**Felis catus NIPSNAP1 (NIPSNAP domain-containing protein)**

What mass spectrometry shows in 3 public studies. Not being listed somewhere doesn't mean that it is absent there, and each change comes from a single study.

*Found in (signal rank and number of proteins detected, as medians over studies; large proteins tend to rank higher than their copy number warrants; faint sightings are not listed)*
  oocytes	no. 300 of 3200 (1 study)
  brain	no. 190 of 1300 (1 study)
  renal cortex	no. 780 of 2600 (1 study)
  renal medulla	no. 960 of 2400 (1 study)